# Arabidopsis thaliana ADNT1 (Mitochondrial adenine nucleotide transporter ADNT1)

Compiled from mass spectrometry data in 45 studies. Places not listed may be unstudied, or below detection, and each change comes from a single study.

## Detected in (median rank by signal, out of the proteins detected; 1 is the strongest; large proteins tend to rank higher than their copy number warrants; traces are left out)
* cultured cells; rank 520 of 3500 (3 studies, 440 to 1600)
* cell suspension culture; rank 650 of 4800 (1 study)
* embryo; rank 550 of 1900 (1 study)
* leaf trichomes; rank 530 of 940 (1 study)
* leaf epidermis; rank 1200 of 3700 (1 study)
* root; rank 1500 of 5700 (6 studies, 520 to 3000)
* seedling; rank 1500 of 4200 (12 studies, middle half 1200 to 2400)
* leaf epidermis (Arabidopsis thaliana with Fusarium graminearum); rank 1600 of 3600 (1 study)
* leaf; rank 1700 of 3200 (6 studies, 830 to 2100)
* rosette; rank 2100 of 4600 (2 studies, 1900 to 2300)
* whole plant; rank 2100 of 4600 (5 studies, 990 to 3400)
* shoot; rank 2200 of 4400 (5 studies, 2100 to 3800)
* seed; rank 3400 of 7800 (1 study)

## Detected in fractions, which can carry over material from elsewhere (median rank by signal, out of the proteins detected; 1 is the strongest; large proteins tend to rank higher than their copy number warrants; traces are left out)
* root, plasma membrane; rank 360 of 4800 (1 study)
* chloroplasts; rank 670 of 3700 (1 study)
* inflorescence, nuclei-enriched extract; rank 710 of 3200 (1 study)

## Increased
* rof1 rof2 double mutant Arabidopsis thaliana seedlings vs wild-type Arabidopsis thaliana seedlings; rof1 rof2 double mutant vs wild type, both at 22 °C: 1.8x (n=3)
* 8-day-old dark-grown seedlings of Arabidopsis thaliana; lon1-1 mutant vs wild type Col-0: 1.5x (n=3)
* shoots of Arabidopsis thaliana seedlings; 48 h phosphate resupply vs continued phosphate starvation: 2.1x (n=4)
* shoots of 14-day-old Arabidopsis thaliana seedlings grown on MS Gelzan plates; proUBQ10::sfGFP-MfnG (OMY-producing) vs wild type: 1.6x (n=3)

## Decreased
* seeds of Arabidopsis thaliana accession Cvi-0 vs seeds of Arabidopsis thaliana accession Col-0; Cvi-0 vs Col-0, imbibed seeds, polysomal fraction: 3.2x (n=3)
* 15-day-old Arabidopsis thaliana Col-0 seedlings grown on MS agar with 1% sucrose; cycloheximide (24 h) vs no cycloheximide (24 h), wild type: 2x (n=5)
* Arabidopsis thaliana Col-0 plants; carbon starvation vs control with carbon: 4x (n=4)
* Arabidopsis thaliana plants; carbon starvation vs control with carbon, in atg5 knockout: 4.7x (n=4)
* Arabidopsis thaliana plants; carbon starvation vs control with carbon, in atg7 knockout: 5.9x (n=4)
* Arabidopsis thaliana plants; carbon starvation vs control with carbon, in atg8 nine-gene mutant: 2.3x (n=4)

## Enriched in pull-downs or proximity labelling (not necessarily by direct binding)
* mitochondria from flower buds of Arabidopsis thaliana expressing the IMTACT construct; IMTACT affinity-purified vs crude mitochondrial fraction, flower buds: 2x (n=4)
* GFP-trap pull-downs from rosette leaves of Arabidopsis thaliana 6 h after Pf0-1 avrRps4 infiltration; YFP-PAD4 pull-down vs YFP alone: 2x (n=4)
* streptavidin pull-downs of mitochondria from Arabidopsis thaliana root cell cultures; MTF BirA mitochondrial pull-down vs wild-type control pull-down: 2.1x (n=3)

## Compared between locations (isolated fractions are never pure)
* Arabidopsis thaliana; purified trichomes vs trichome-depleted leaf: quantified only in Purified trichomes (n=4)